== PCYOX1L – Prenylcysteine oxidase 1 like in Sus scrofa [A0A5G2RDM3] ==

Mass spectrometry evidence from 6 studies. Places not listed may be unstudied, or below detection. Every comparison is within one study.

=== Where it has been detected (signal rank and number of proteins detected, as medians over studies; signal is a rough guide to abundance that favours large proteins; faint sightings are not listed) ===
- granulosa cells	rank 1200 of 3100 (1 study)
- caudate nucleus	rank 2200 of 5100 (1 study)
- cerebral cortex	rank 2400 of 4600 (1 study)
- endometrium	rank 3100 of 5100 (1 study)
- pancreatic ductal organoids	rank 4000 of 8300 (1 study)
- pancreas	rank 3700 of 6900 (1 study)
- anterior pituitary cells	rank 3700 of 6400 (1 study)